CAT – Catalase, Macaca fascicularis

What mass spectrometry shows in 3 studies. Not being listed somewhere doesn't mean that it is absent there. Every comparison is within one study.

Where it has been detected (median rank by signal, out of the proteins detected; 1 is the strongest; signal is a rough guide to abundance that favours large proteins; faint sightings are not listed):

liver [#550 of 4300 (1 study)]
sperm [#480 of 1500 (1 study)]

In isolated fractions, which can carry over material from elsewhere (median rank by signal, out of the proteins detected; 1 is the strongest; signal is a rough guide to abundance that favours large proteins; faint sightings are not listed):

cerebral cortex, synaptosomes [#1700 of 7900 (1 study)]